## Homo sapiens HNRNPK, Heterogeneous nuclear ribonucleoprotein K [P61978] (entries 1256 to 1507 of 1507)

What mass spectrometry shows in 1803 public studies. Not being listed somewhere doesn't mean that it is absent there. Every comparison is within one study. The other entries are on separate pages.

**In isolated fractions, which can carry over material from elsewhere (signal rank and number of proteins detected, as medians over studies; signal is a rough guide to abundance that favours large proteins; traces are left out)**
• T128 cells, cell surface | #400 of 2800 (1 study)
• RL95-2 cells, extracellular vesicles | #300 of 1400 (1 study)
• hemodialysis filter membrane eluate, eluate | #250 of 1000 (1 study)
• Man-13 embryonic stem cells, culture medium | #370 of 2300 (1 study)
• HEK293T cells, gel filtration complex fractions | #310 of 1500 (1 study)
• SUP-B15 cells, cell surface | #380 of 2300 (1 study)
• HCT116 cells, nucleoli | #250 of 970 (1 study)
• SH-SY5Y cells, mitochondria | #440 of 3000 (1 study)
• liver, S9 fraction | #230 of 850 (1 study)
• PLB-985 cells, extracellular vesicles (Homo sapiens with Aspergillus fumigatus) | #320 of 1500 (1 study)
• C91/PL cells, virions (Homo sapiens with Human T-lymphotropic virus 1) | #370 of 2100 (1 study)
• ARH-77 cells, cell surface | #410 of 2500 (1 study)
• Huh7 cells, polysomes | #260 of 990 (1 study)
• PLB-985 cells, extracellular vesicles | #320 of 1500 (1 study)
• keratinocytes, culture medium | #330 of 1600 (1 study)
• K562 cells, lysosomes | #510 of 3700 (1 study)
• aorta, anion exchange late peak | #290 of 1200 (1 study)
• frontal cortex, aggregate-depleted supernatant | #330 of 1500 (1 study)
• RPMI 8226 cells, cell surface | #450 of 2900 (2 studies, 400 to 510)
• iPSC-derived astrocytes, extracellular vesicles (Homo sapiens with JC polyomavirus) | #510 of 3600 (1 study)
• SEM cells, cell surface | #410 of 2400 (1 study)
• spinal cord, synaptoneurosomes | #630 of 5500 (1 study)
• N/TERT keratinocytes, cell surface | #450 of 2800 (1 study)
• HBEC34-KT cells, culture medium | #320 of 1400 (1 study)
• frontal cortex, high-speed pellet | #290 of 1100 (1 study)
• Huh7 cells, polysomes (Homo sapiens with Zika virus) | #270 of 960 (1 study)
• HEK293T cells, extracellular vesicles | #420 of 2300 (4 studies, 370 to 800)
• lung fibroblasts, extracellular matrix | #260 of 850 (1 study)
• fibroblasts, culture medium | #360 of 1700 (1 study)
• MDA-MB-231 cells, extracellular vesicles | #400 of 2000 (3 studies, 120 to 600)
• CD4+ T cells, extracellular vesicles | #280 of 1000 (1 study)
• monocyte-derived macrophages, culture medium | #280 of 930 (1 study)
• HEK293T cells, lysosomes | #480 of 2700 (1 study)
• myeloma plasma cells, cell surface | #410 of 2000 (1 study)
• liver, RIPA-insoluble fraction | #370 of 1600 (1 study)
• stem cells from human exfoliated deciduous teeth, culture medium | #450 of 2100 (1 study)
• cerebral organoids, extracellular vesicles | #350 of 1300 (1 study)
• breast adipose tissue, extracellular vesicles | #470 of 2300 (1 study)
• dermal fibroblasts, extracellular matrix | #370 of 1400 (1 study)
• metastatic melanoma tissue, extracellular vesicles | #790 of 6000 (1 study)
• iPSC-derived astrocytes, extracellular vesicles | #610 of 3600 (1 study)
• BV-173 cells, cell surface | #510 of 2500 (1 study)
• MCF10A cells, extracellular vesicles | #460 of 2100 (1 study)
• brain microvascular endothelial cells, extracellular vesicles (Homo sapiens with Escherichia coli) | #360 of 1200 (1 study)
• lung adenocarcinoma cell lines, membranes | #490 of 2200 (1 study)
• cerebral cortex, synaptoneurosomes | #790 of 5400 (1 study)
• HEK293T cells, mitochondria | #570 of 2800 (3 studies, 510 to 710)
• bone marrow mesenchymal stromal cells, culture medium | #480 of 1900 (1 study)
• breast fibroblasts, extracellular vesicles | #470 of 1900 (1 study)
• liver, RIPA-soluble fraction | #530 of 2200 (1 study)
• plasma cells, cell surface | #690 of 3500 (1 study)
• PANC-1 cells, extracellular vesicles | #590 of 2500 (1 study)
• platelets, secretome | #520 of 1900 (1 study)
• adipocytes, mitochondria | #540 of 2000 (1 study)
• ascites, extracellular vesicles | #660 of 2900 (1 study)
• Caco-2 cells, membranes | #630 of 2600 (1 study)
• TOM-1 cells, cell surface | #600 of 2300 (1 study)
• white matter, extracellular vesicles | #760 of 3500 (1 study)
• trophectoderm stem cells, extracellular vesicles | #640 of 2300 (1 study)
• HEK293 cells, polysome fractions 11-20 | #660 of 2300 (1 study)
• K562 cells, mitochondria | #880 of 3100 (1 study)
• SHEP21N cells, membranes | #940 of 3200 (1 study)

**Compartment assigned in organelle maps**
• nucleus | U2OS cells, NCI-H1568 cells, NCI-H1975 cells, NCI-H2009 cells, NCI-H727 cells, MRC-5 cells, fibroblasts, HEK293 cells, SGBS preadipocytes, iNeurons, HCT116 cells, CFBE41o- cells

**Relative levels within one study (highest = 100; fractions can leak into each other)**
• fractions of HEK293 cells: whole 100, cytosol 80, crude membranes 65, plasma membrane 10
• RS4;11 cells cell surface 100, REH cells cell surface 94, KOPN-8 cells cell surface 59, BEL-1 cells cell surface 51, down to TOM-1 cells cell surface 22
• embryonic stem cells 100, 2102Ep cells 67, foreskin fibroblasts 48
• cerebral cortex 100, striatum 83, medial ganglionic eminence 77, lateral ganglionic eminence 76, down to spinal cord 29
• PNT2 cells membranes 100, SK-BR-3 cells membranes 96, Caco-2 cells membranes 31
• induced pluripotent stem cells 100, iPSC-derived endothelial cells 41, HUVEC 34
• fractions of trophectoderm stem cells: whole 100, nanovesicles 42, extracellular vesicles 10
• stromal vascular fraction 100, white adipose tissue 48, adipocytes 45
• pancreatic cancer cell lines culture medium 100, colorectal cancer cell lines culture medium 89, lung cancer cell lines culture medium 73, cancer-associated fibroblasts culture medium 56
• Panc 10.05 cells 100, AsPC-1 cells 71, SW1990 cells 49, MIA PaCa-2 cells 48, down to HPAC cells 44
• PANC-1 cells 100, PANC-1 and stellate cell co-culture 82, pancreatic stellate cells 24
• bone marrow reticulocytes 100, reticulocytes 89, red blood cells 11
• fractions of neural stem cells: nucleus 100, whole 39, cytosol 36
• fractions of HEK293T cells: whole 100, microsomes 63, SEC61b-positive ER membrane vesicles 32
• fractions of aorta: anion exchange early peak 100, whole extract 43, anion exchange late peak 35
• fractions of MDA-MB-231 cells: small extracellular vesicles 100, blebbisomes 46, large extracellular vesicles 31, motile vesicles 28

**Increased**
• primary human brain astrocytes cultured from healthy cortical tissue; HIV-1 and SARS-CoV-2 co-infection vs mock: 1.5-fold (n=3)
• surgically resected breast tissue from patients with triple-negative breast cancer; triple-negative breast tumor vs matched adjacent non-tumor tissue: 1.8-fold (n=9)
• human cerebral organoids derived from stem cells; day 25 vs day 0 of differentiation: 1.4-fold (n=4)
• human cerebral organoids derived from stem cells; day 43 vs day 0 of differentiation: 1.4-fold (n=4)
• cerebrospinal fluid from human patients; subarachnoid hemorrhage vs control: 2.3-fold (n=4)
• extracellular vesicles isolated from the interstitium of human colon tissue; colon tumour vs non-tumour mucosa: 2.4-fold (n=10)
• secreted proteins in serum-free culture supernatant of primary human dermal fibroblasts; P2 + P5 peptides vs untreated: quantified only in P2+P5 peptides (n=3)
• mitochondria isolated from human HEK293 cells; GTPBP8 knockout vs wild type: 2.6-fold (n=3)
• culture medium of differentiated human HepaRG cells; 5 µM tebufenpyrad (24 h) vs DMSO solvent control: 2.5-fold (n=3)
• small extracellular vesicles from the supernatant of human iPSC-derived astrocytes; JC polyomavirus infection (day 14) vs mock infection: 1.7-fold (n=4)
• small extracellular vesicles from the supernatant of human iPSC-derived astrocytes; JC polyomavirus infection (day 21) vs mock infection: 2.2-fold (n=4)
• small extracellular vesicles from the supernatant of human iPSC-derived astrocytes; JC polyomavirus infection (day 28) vs mock infection: 2.9-fold (n=4)
• small extracellular vesicles from the supernatant of human iPSC-derived astrocytes; TNFα and IL-1β stimulation (14 days) vs unstimulated: 3.2-fold (n=5)
• human KOLF2.1J iPSCs differentiated into neurons in culture; day 14 of neuronal differentiation vs undifferentiated iPSCs: 4-fold (n=5)
• human KOLF2.1J iPSCs differentiated into neurons in culture; day 21 of neuronal differentiation vs undifferentiated iPSCs: 3.7-fold (n=5)
• human KOLF2.1J iPSCs differentiated into neurons in culture; day 28 of neuronal differentiation vs undifferentiated iPSCs: 3.4-fold (n=5)
• human NGN3-inducible iPSC-derived neurons (NGN3m line) differentiated in culture; day 1 vs day 0 of doxycycline-induced NGN3 differentiation: 1.6-fold (n=3)
• human NGN3-inducible iPSC-derived neurons (NGN3m line) differentiated in culture; day 3 vs day 0 of doxycycline-induced NGN3 differentiation: 1.7-fold (n=3)
• human NGN3-inducible iPSC-derived neurons (NGN3m line) differentiated in culture; day 5 vs day 0 of doxycycline-induced NGN3 differentiation: 1.6-fold (n=3)
• formalin-fixed paraffin-embedded kidney transplant biopsies from patients; polyomavirus BK nephropathy vs stable graft function control: 4.3-fold (n=5, technical repeats)
• formalin-fixed paraffin-embedded pancreas tissue from people; acinar cell carcinoma vs normal: 1.5-fold (n=9)
• formalin-fixed paraffin-embedded pancreas tissue from people; pancreatoblastoma vs normal: 1.8-fold (n=9)
• formalin-fixed paraffin-embedded soft tissue sarcoma tumours from patients; synovial sarcoma vs undifferentiated pleomorphic sarcoma: 2.1-fold (n=8)
• human pluripotent stem cells differentiating into cerebral organoids; 8 days vs 0 min of differentiation: 1.4-fold (n=4)
• culture supernatant of human U937 cells; TNF plus Smac mimetic plus IDN-6556 (3 h) vs untreated: 1.7-fold (n=4)
• culture supernatant of human U937 cells; TNF plus Smac mimetic plus IDN-6556 (7 h) vs untreated: 1.6-fold (n=4)

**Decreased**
• human bone marrow-derived mesenchymal stromal cells expanded in culture; adipogenic differentiation (14 days) vs undifferentiated: 1.5-fold (n=5)
• 10-week cortical organoids differentiated from human induced pluripotent stem cells vs human induced pluripotent stem cells (UCLiOO017-A-1 line); cortical organoids (BrainPhys medium) vs undifferentiated iPSCs: 1.6-fold (n=3)
• human neocortex-derived neuroepithelial stem cell cultures; 120 days of differentiation vs undifferentiated stem cells: 1.5-fold (n=2)
• esophageal biopsies from humans; Barrett's esophagus vs normal esophagus: 2-fold (n=5)
• urea-soluble insoluble fraction of human HEK293 cells transfected with huntingtin exon 1 constructs; Httex1 72Q vs Httex1 16Q: 2-fold (n=3)
• urea-soluble insoluble fraction of human HEK293 cells transfected with huntingtin exon 1 constructs; Httex1 72Q-GFP vs GFP alone: 1.7-fold (n=3)
• human HEK293T cells; POMGNT1 knockout vs wild type: 1.7-fold (n=5)
• lysosomes purified from human HEK293T cells; LYSET knockout vs wild type: 1.9-fold (n=3)
• human induced pluripotent stem cells undergoing hepatogenic differentiation; day 12 of hepatogenic differentiation vs day 0 undifferentiated: 1.7-fold (n=4)
• human induced pluripotent stem cells undergoing hepatogenic differentiation; day 20 of HC3X differentiation vs day 0 undifferentiated: 2-fold (n=4)
• human hTERT RPE-1 retinal pigment epithelial cells; ionizing radiation-induced senescence vs proliferating cells: 2.1-fold (n=4)
• human hiPSC-derived Ngn2-induced neurons vs human hiPSCs; Ngn2-induced neurons (18 days) vs hiPSCs: 1.8-fold (n=2)
• human iPSC-derived NGN2-induced glial-free excitatory neurons (igNeurons) differentiated from iPSCs; day 40 neurons vs undifferentiated iPSCs: 3.6-fold (n=3)
• human iPSC-derived cardiomyocytes; day 60 vs day 5 of maturation, cTnC D65A mutant: 2.3-fold (n=3)
• human iPSC-derived endothelial cells vs human induced pluripotent stem cells; iPSC-derived endothelial cells (day 21) vs undifferentiated iPSCs: 2.2-fold (n=3)
• human Ff-I01 iPSCs differentiated into hepatocyte-like cells in 2D culture; day 13 of differentiation vs day 0 iPSCs: 1.4-fold (n=3)
• human Ff-I01 iPSCs differentiated into hepatocyte-like cells in 2D culture; day 17 of differentiation vs day 0 iPSCs: 1.8-fold (n=2)
• human Ff-I01 iPSCs differentiated into hepatocyte-like cells in 2D culture; day 21 of differentiation vs day 0 iPSCs: 2.5-fold (n=3)
• lysosomes isolated by Lyso-IP from human K562 CRISPRi cells (total lysosomal extract); MYLIP knockdown vs non-targeting control: 1.6-fold (n=3)
• lysosomes isolated by Lyso-IP from human K562 CRISPRi cells (total lysosomal extract); ATP6V1E1 knockdown vs non-targeting control: 2.4-fold (n=3)
• membrane proteins from human lung adenocarcinoma cell lines; CL1-5 cell line vs CL1-0 cell line: 1.8-fold (n=3)
• airway cells laser-microdissected from human lung tissue sections; fibrotic honeycomb airways vs non-fibrotic control airways: 1.6-fold (n=6)
• monocyte-derived myeloid cells from healthy human blood donors vs monocytes from healthy human blood donors; M1 macrophages vs monocytes: 1.6-fold (n=3)
• human MDA-MB-231 breast cancer cells; palbociclib (7 days) vs DMSO, in serum-containing medium: 2-fold (n=2)
• human MDA-MB-231 breast cancer cells; palbociclib (7 days) vs DMSO, serum-free medium for the last 24 h: 1.5-fold (n=3)
• human MDA-MB-435 cells; CPYPP (10 µM, 24 h) vs untreated: 1.5-fold (n=2)
• pancreatic cells differentiated in vitro from human embryonic stem cell line HUES8; day 59 duct-like organoids vs day 13 pancreatic progenitors: 1.3-fold (n=3)
• human PC3 prostate cancer cells vs human RWPE-1 benign prostate epithelial cells; PC3 prostate cancer cells vs benign RWPE-1 cells, both in MEM: 1.8-fold (n=3)
• human erythrocytes isolated from peripheral blood vs human circulating reticulocytes isolated from peripheral blood; erythrocytes vs circulating reticulocytes: 8.4-fold (n=4)
• human ReNcell neural stem cells differentiated into neurons; day 8 vs day 0 of neuronal induction, 2D culture: 1.3-fold (n=2)
• human ReNcell neural stem cells differentiated into neurons; day 18 vs day 0 of neuronal induction, 2D culture: 1.5-fold (n=2)
• human ReNcell neural stem cells differentiated into neurons; day 18 vs day 0 of neuronal induction, 3D culture: 1.5-fold (n=2)
• DNA-cross-linked proteins purified (PxP) from human RPE1 cells; 6 h recovery vs no recovery after 1.75 mM formaldehyde, wild type: 3-fold (n=3)
• DNA-cross-linked proteins purified (PxP) from human RPE1 cells; 6 h recovery vs no recovery after 1.75 mM formaldehyde, CSB knockout: 2.9-fold (n=3)
• full-thickness skin biopsies from leg wounds of healthy older adults; 2 days after wounding vs 1 day after wounding: 1.3-fold (n=14)
• formalin-fixed paraffin-embedded testis biopsies from men with azoospermia; Sertoli cell only syndrome vs obstructive azoospermia with normal spermatogenesis: 2-fold (n=9)
• formalin-fixed paraffin-embedded testis biopsies from men with azoospermia; Sertoli cell only syndrome vs hypospermatogenesis: 1.6-fold (n=9)
• PMA-differentiated human THP-1 macrophages vs human THP-1 cells; PMA-differentiated M0 macrophages vs undifferentiated THP-1 monocytes: 1.8-fold (n=3)
• human U1 promonocytic cells latently infected with HIV-1; DON plus prostratin vs untreated: 1.4-fold (n=3)
• tissue-engineered human veins; reconditioning with whole blood vs decellularized: 1.3-fold (n=15)
• human WI-38 fibroblast cells; aging vs control: 1.9-fold

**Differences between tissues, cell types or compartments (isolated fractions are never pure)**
• Homo sapiens; embryonal carcinoma cells vs foreskin fibroblasts: 1.5-fold higher (n=3)
• Homo sapiens; primary adipocytes vs stromal vascular fraction: 2.1-fold lower (n=7)
• guanidine-HCl extracts of thoracic aortic aneurysm tissue from patients; anion exchange early peak vs protein extract: 2.3-fold higher (n=3)
• guanidine-HCl extracts of thoracic aortic aneurysm tissue from patients; anion exchange late peak vs early peak: 2.8-fold lower (n=3)
• Homo sapiens ascites; EV-rich SEC fraction vs bulk protein SEC fraction: 4.5-fold higher (n=12)
• extracellular vesicles isolated by density gradient from postmortem brain tissue of individuals with Alzheimer's disease; density fraction 4 (endo-lysosomal-enriched EVs) vs fraction 1 (plasma membrane-enriched EVs): 1.6-fold lower (n=8)
• extracellular vesicles isolated by density gradient from postmortem brain tissue of individuals with Alzheimer's disease; density fraction 8 vs fraction 1: 1.8-fold lower (n=5)
• Homo sapiens culture medium; CAF secretome vs colorectal cancer cell secretome: 1.5-fold lower (n=9)
• Homo sapiens cardiac progenitor cells extracellular vesicles; P1 subpopulation vs unfractionated bulk sEVs: 2.1-fold lower (n=4)
• small extracellular vesicles from human cardiac progenitor cell cultures, SEC-separated; P1 vs P2 subpopulation: 1.5-fold lower (n=4)
• Homo sapiens CD4+ T cells; nucleus vs cytosol, resting cells: 4.3-fold higher (n=3)
• Homo sapiens cultured cells; nucleus vs cytoplasm in mock-infected cells: 11-fold higher (n=4)
• conditioned medium of human DiFi colorectal cancer cells; exomeres vs extracellular vesicle pellet, 3D culture: 3.3-fold lower (n=3)
• conditioned medium of human DiFi colorectal cancer cells; supermeres vs extracellular vesicle pellet, 3D culture: 2.6-fold lower (n=3)
• Homo sapiens; embryonic stem cells vs foreskin fibroblasts: 2.1-fold higher (n=3)
• Homo sapiens; foreskin fibroblasts vs H9 embryonic stem cells: 1.4-fold lower (n=3)
• Homo sapiens; foreskin fibroblasts vs HS980 embryonic stem cells: 1.4-fold lower (n=3)
• Homo sapiens foreskin fibroblasts; nuclear vs cytoplasmic fraction, mock-infected: 4.6-fold higher (n=3)
• Homo sapiens hCMEC/D3 cells; plasma membrane vs crude membrane in hCMEC/D3 cells: 1.9-fold lower (n=3)
• Homo sapiens HEK293 cells; plasma membrane vs whole cell lysate: 7-fold lower (n=3)
• Homo sapiens HEK293F cells; nuclear fraction vs cytoplasmic fraction: 4.5-fold higher (n=4)
• Homo sapiens; HUVECs vs iPSCs: 2.5-fold lower (n=3)
• Homo sapiens iPSC-derived cortical neurons; neurites vs somata, wild-type ZNF804A: 2.1-fold lower (n=5)
• extracellular vesicles from conditioned medium of human Jurkat cells; 30,000 g pellet vs 10,000 g pellet: 1.5-fold lower (n=3)
• extracellular vesicles from conditioned medium of human Jurkat cells; 100,000 g pellet vs 10,000 g pellet: 1.5-fold lower (n=3)
• sorted cells of the IDH1-mutant astrocytoma-derived line LGG275 after growth factor withdrawal; CD44-negative GLAST-negative oligodendrocyte-like cells vs CD44-positive GLAST-positive astrocyte-like cells: 1.7-fold higher (n=3)
• Homo sapiens; liver sinusoidal endothelial cells vs hepatocytes: 1.7-fold higher (n=3)
• extracellular vesicles from human MDA-MB-231 breast cancer cells; MoVes vs small EVs: 3.4-fold lower (n=3)
• human neural stem cells; nucleus vs whole cell input: 2.4-fold higher (n=4)
• human neural stem cells; nucleus vs cytosol: 2.7-fold higher (n=4)
• Homo sapiens; stroma vs tumor epithelium: 1.8-fold lower (n=15)
• Homo sapiens; PC3 vs 22RV1 cells, both vehicle controls in full medium: 2.2-fold lower (n=2)
• Homo sapiens; tumor cell compartment vs stroma compartment, primary tumor: 3.1-fold higher (n=12)
• formalin-fixed paraffin-embedded mid-gestation human fetal brain tissue (14-16 gestational weeks); spinal cord vs cerebral cortex: 3.6-fold lower (n=6)
• human SW480 colorectal cancer cells; small extracellular vesicles vs cell lysate: 21-fold lower (n=3)
• human SW480 colorectal cancer cells; large extracellular vesicles vs cell lysate: 13-fold lower (n=3)
• human SW480 colorectal cancer cells; small membrane-bound remnants vs cell lysate: 3.7-fold lower (n=3)
• human SW620 colorectal cancer cells; small extracellular vesicles vs cell lysate: 35-fold lower (n=3)
• human SW620 colorectal cancer cells; large extracellular vesicles vs cell lysate: 13-fold lower (n=3)
• human SW620 colorectal cancer cells; small membrane-bound remnants vs cell lysate: 3.6-fold lower (n=3)
• Homo sapiens trophectoderm stem cells; extracellular vesicles vs whole cell lysate: 9.4-fold lower (n=6)
• Homo sapiens; whole adipose tissue vs stromal vascular fraction: 1.8-fold lower (n=7)

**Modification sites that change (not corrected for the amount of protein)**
• K21 acetylation (P61978): human HAP1 cells; MS-275 (3 µM, 24 h) vs untreated: 1.6-fold lower (n=3)
• K405 acetylation (P61978): human HAP1 cells; HDAC3 knockout with catalytically inactive HDAC3 vs wild type: 1.5-fold higher (n=3)
• K461 acetylation (P61978): human HAP1 cells; MS-275 (3 µM, 24 h) vs untreated: 1.4-fold lower (n=3)
• K461 acetylation (P61978): human JJN3 multiple myeloma cells; KANSL2 knockout vs wild type: 1.3-fold higher (n=4)
• S116 phosphorylation (P61978): human 5637 bladder cancer cells; hypoxia and glucose deprivation vs normoxia and glucose-replete: quantified only in 5637 normoxia (n=3)
• S116 phosphorylation (P61978): human NCI-H358 lung cancer cells; MRTX1257 (24 h) vs DMSO: 2.1-fold lower (n=4)
• S116 phosphorylation (P61978): human MM.1S multiple myeloma cells; z-VAD-FMK added to carfilzomib vs carfilzomib alone: 3.2-fold higher (n=3)
• S116 phosphorylation (P61978): human OE19 oesophageal adenocarcinoma cells; lapatinib (24 h) vs DMSO: 2.6-fold lower (n=3)
• S116 phosphorylation (P61978): human OVCAR5 ovarian cancer cells; cisplatin for 24 h vs untreated, V5 control cells: 1.8-fold lower (n=4)
• S116 phosphorylation (P61978): human OVCAR5 ovarian cancer cells; cisplatin for 24 h vs untreated, V5-CT45 cells: 2.2-fold lower (n=4)
• S116 phosphorylation (P61978): differentiated human SGBS adipocytes at day 12 vs human SGBS preadipocytes; differentiated adipocytes (solvent) vs preadipocytes: 2-fold lower (n=4)
• S116 phosphorylation (P61978): human skin-derived mast cells cultured from skin; SCF (8 min) vs untreated: 4-fold higher (n=3)
• S116 phosphorylation (P61978): human skin-derived mast cells cultured from skin; SCF (30 min) vs untreated: 4.8-fold higher (n=3)
• S116 phosphorylation (P61978): human skin-derived mast cells cultured from foreskin tissue; SCF (8 min) vs untreated: 4-fold higher (n=3)
• S116 phosphorylation (P61978): human skin-derived mast cells cultured from foreskin tissue; SCF (30 min) vs untreated: 4.8-fold higher (n=3)
• S116 phosphorylation (P61978): human SW837 colorectal cancer cells; MRTX1257 (24 h) vs DMSO: 1.5-fold lower (n=4)
• S116 phosphorylation (P61978): CMAS knockout THP-1 macrophages stimulated with LPS; lipid-tethered Siglec-9 glycopolypeptide vs vehicle, both with LPS for 5 min: 5.7-fold higher (n=3)
• S216 phosphorylation (P61978): human Jurkat T cells; activation for 18 h vs unstimulated: 1.7-fold higher (n=3)
• S216 phosphorylation (P61978): human OVCAR5 ovarian cancer cells; cisplatin for 24 h vs untreated, V5 control cells: 2-fold lower (n=4)
• S216 phosphorylation (P61978): human OVCAR5 ovarian cancer cells; cisplatin for 24 h vs untreated, V5-CT45 cells: 2.9-fold lower (n=4)
• S216 phosphorylation (P61978): human PANC-1 pancreatic carcinoma cells; vvDD-IL2 vaccinia virus infection vs mock: 1.8-fold lower (n=4)
• S216 phosphorylation (P61978): human RPE-1 retinal pigment epithelial cells; DYRK1A(WT)-SFB overexpression vs parental: 1.8-fold lower (n=4)
• S216 phosphorylation (P61978): human RPE-1 retinal pigment epithelial cells; kinase-dead DYRK1A(K188R)-SFB vs wild-type DYRK1A-SFB overexpression: 1.6-fold higher (n=4)
• S284 phosphorylation (P61978): human DLD-1 cells; 10% serum (10 min) vs untreated: 1.8-fold lower (n=4)
• S284 phosphorylation (P61978): human Jurkat T cells; activation for 15 min vs unstimulated: 3.4-fold higher (n=3)
• S284 phosphorylation (P61978): human Jurkat T cells; activation for 6 h vs unstimulated: 4.9-fold higher (n=3)
• S284 phosphorylation (P61978): human Jurkat T cells; activation for 18 h vs unstimulated: 2.9-fold higher (n=3)
• S284 phosphorylation (P61978): mononuclear cells from acute myeloid leukemia patient blood, snap-frozen; overnight delay vs direct processing, both snap-frozen: 2.3-fold higher (n=2)
• S284 phosphorylation (P61978): human OVCAR5 ovarian cancer cells; cisplatin for 24 h vs untreated, V5 control cells: 2.9-fold lower (n=4)
• S284 phosphorylation (P61978): human OVCAR5 ovarian cancer cells; cisplatin for 24 h vs untreated, V5-CT45 cells: 2.2-fold lower (n=4)
• S284 phosphorylation (P61978): differentiated human SGBS adipocytes at day 12; 2 µM rosiglitazone vs solvent control: 1.6-fold higher (n=4)
• S284 phosphorylation (P61978): differentiated human SGBS adipocytes at day 12 vs human SGBS preadipocytes; differentiated adipocytes (solvent) vs preadipocytes: 1.7-fold lower (n=4)
• S284 phosphorylation (P61978): human SW837 colorectal cancer cells; MRTX1257 (24 h) vs DMSO: 1.4-fold lower (n=4)
• S284 phosphorylation (P61978): human SW837 colorectal cancer cells; MRTX1257 (72 h) vs DMSO: 2.2-fold lower (n=4)
• S36 phosphorylation (P61978): human DLD-1 cells; 10% serum (10 min) vs untreated: 3.6-fold lower (n=4)
• S36 phosphorylation (P61978): human PANC-1 pancreatic carcinoma cells; vvDD-IL2 vaccinia virus infection vs mock: 1.7-fold higher (n=4)
• S379 phosphorylation (P61978): washed blood platelets from healthy adult volunteers; CRP-XL (10 µg/ml, 5 min) vs resting: 4.6-fold higher (n=5)
• S379 phosphorylation (P61978): human cardiac myocytes (HCM) in culture; 10% serum (10 min) vs untreated: 1.6-fold higher (n=4)
• S379 phosphorylation (P61978): human DLD-1 cells; 10% serum (10 min) vs untreated: 1.5-fold higher (n=4)
• S379 phosphorylation (P61978): left ventricle myocardium of adult humans; advanced heart failure vs non-failing control: 2.3-fold lower (n=8)
• S379 phosphorylation (P61978): human Jurkat T cells; activation for 6 h vs unstimulated: 1.8-fold lower (n=3)
• S379 phosphorylation (P61978): mononuclear cells from acute myeloid leukemia patient blood, snap-frozen; overnight delay vs direct processing, both snap-frozen: 8.7-fold higher (n=2)
• S379 phosphorylation (P61978): human OVCAR5 ovarian cancer cells; cisplatin for 24 h vs untreated, V5 control cells: 2.1-fold lower (n=4)
• S379 phosphorylation (P61978): human OVCAR5 ovarian cancer cells; cisplatin for 24 h vs untreated, V5-CT45 cells: 2.7-fold lower (n=4)
• S379 phosphorylation (P61978): human retinal pigment epithelial cells; USP7 inhibitor (2 h) vs untreated: 1.4-fold higher (n=3)
• S379 phosphorylation (P61978): human retinal pigment epithelial cells; USP7 inhibitor (4 h) vs untreated: 1.5-fold higher (n=2)
• S379 phosphorylation (P61978): human retinal pigment epithelial cells; okadaic acid vs untreated: 2.5-fold higher (n=3)
• S379 phosphorylation (P61978): human RMS559 rhabdomyosarcoma cells (FGFR4 V550L); LY2874455 (100 nM) vs FGF1 (100 ng/ml): 3-fold lower (n=3)
• S379 phosphorylation (P61978): human RPE1 epithelial cells; DYRK1B-SFB overexpression (doxycycline, 36 h) vs DYRK1B control line: 1.7-fold lower (n=2)
• S379 phosphorylation (P61978): differentiated human SGBS adipocytes at day 12; 2 µM rosiglitazone vs solvent control: 12-fold higher (n=4)
• S379 phosphorylation (P61978): human SW837 colorectal cancer cells; MRTX1257 (72 h) vs DMSO: 1.5-fold lower (n=4)
• S75 phosphorylation (P61978): human retinal pigment epithelial cells; okadaic acid vs untreated: 1.3-fold lower (n=3)
• S75 phosphorylation (P61978): human SW-480 colorectal adenocarcinoma cells; LB-100 (4 µM, 12 h) vs untreated: 2.1-fold higher (n=4)
• S82 phosphorylation (P61978): human SU-DHL-4 cells; additional 10% serum (10 min) vs untreated: 10-fold lower (n=4)
• S89 phosphorylation (P61978): human skin-derived mast cells cultured from skin; SCF (30 min) vs untreated: 2.7-fold higher (n=3)
• S89 phosphorylation (P61978): human skin-derived mast cells cultured from foreskin tissue; SCF (30 min) vs untreated: 2.7-fold higher (n=3)
• T107 phosphorylation (P61978): differentiated human SGBS adipocytes at day 12 vs human SGBS preadipocytes; differentiated adipocytes (solvent) vs preadipocytes: 1.7-fold lower (n=4)
• T39 phosphorylation (P61978): human PANC-1 pancreatic carcinoma cells; vvDD-IL2 vaccinia virus infection vs mock: 2-fold higher (n=4)
• T39 phosphorylation (P61978): human retinal pigment epithelial cells; USP7 inhibitor (2 h) vs untreated: 1.4-fold higher (n=3)
• T39 phosphorylation (P61978): human retinal pigment epithelial cells; USP7 inhibitor (4 h) vs untreated: 1.8-fold higher (n=2)
• Y280 phosphorylation (P61978): human BL-2 Burkitt lymphoma cells; 30 min anti-IgM stimulation vs unstimulated, both with DMSO solvent: 2.4-fold higher (n=2)
• Y323 tyrosine phosphorylation (P61978): human DOHH2 B-cell lymphoma cells; CSK inhibitor (120 min) vs DMSO: 2.3-fold lower (n=3)
• Y323 phosphorylation (P61978): human K562 chronic myeloid leukemia cells and their imatinib-resistant derivative ImR; imatinib vs untreated in K562: 2.4-fold higher (n=4)
• Y380 tyrosine phosphorylation (P61978): human DOHH2 B-cell lymphoma cells; CSK inhibitor (15 min) vs DMSO: 2-fold lower (n=3)